## RNA-binding motif protein 15 (rbm15), Danio rerio

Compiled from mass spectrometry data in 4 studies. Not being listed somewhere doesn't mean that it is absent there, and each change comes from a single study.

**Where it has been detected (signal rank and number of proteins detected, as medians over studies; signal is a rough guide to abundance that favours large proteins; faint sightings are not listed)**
larva; rank 2700 of 6000 (1 study)
embryo; rank 3400 of 7700 (1 study)
PAC2 cells; rank 3600 of 6400 (1 study)
larval trunk; rank 4600 of 6800 (1 study)